Title: Adk2 (Adenylate kinase) in Aedes aegypti

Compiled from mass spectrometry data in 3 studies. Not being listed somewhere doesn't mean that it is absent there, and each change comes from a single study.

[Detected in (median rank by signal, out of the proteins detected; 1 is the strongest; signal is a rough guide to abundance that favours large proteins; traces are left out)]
* midgut	no. 270 of 2900 (1 study)
* Aag-2 cells (Aedes aegypti with Chikungunya virus)	no. 540 of 1300 (1 study)
* Aag-2 cells	no. 590 of 1400 (1 study)
* testis (Aedes aegypti with Wolbachia pipientis)	no. 1100 of 2400 (1 study)

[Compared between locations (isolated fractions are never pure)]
* early embryo vs testis, in Aedes aegypti: quantified only in testis (n=3)